Title: Arabidopsis thaliana GI (Protein GIGANTEA) [Q9SQI2]

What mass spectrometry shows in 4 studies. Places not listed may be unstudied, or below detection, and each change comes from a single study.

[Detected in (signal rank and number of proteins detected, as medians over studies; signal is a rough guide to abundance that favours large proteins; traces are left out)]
root [#2900 of 7300 (2 studies, 1200 to 4700)]

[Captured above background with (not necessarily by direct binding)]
FLAG-His-ZTL decoy pull-down vs FLAG-His-GFP pull-down [anti-FLAG pull-downs from leaves of Arabidopsis thaliana Col-0 plants]: quantified only in ZTL decoy (n=3)
FLAG-His-ZTL decoy pull-down vs untransformed Col-0 pull-down [anti-FLAG pull-downs from leaves of Arabidopsis thaliana Col-0 plants]: quantified only in ZTL decoy (n=3)
GIGANTEA-3xFLAG-6His pull-down at ZT3 vs wild-type control pull-down [tandem affinity pull-downs (FLAG and His) from rosettes of short-day grown Arabidopsis thaliana plants]: 39x (n=5)
GIGANTEA-3xFLAG-6His pull-down at ZT7 vs wild-type control pull-down [tandem affinity pull-downs (FLAG and His) from rosettes of short-day grown Arabidopsis thaliana plants]: 40x (n=5)
GIGANTEA-3xFLAG-6His pull-down at ZT11 vs wild-type control pull-down [tandem affinity pull-downs (FLAG and His) from rosettes of short-day grown Arabidopsis thaliana plants]: 40x (n=5)
GIGANTEA-3xFLAG-6His pull-down at ZT15 vs wild-type control pull-down [tandem affinity pull-downs (FLAG and His) from rosettes of short-day grown Arabidopsis thaliana plants]: 37x (n=5); this study has 2 more such comparisons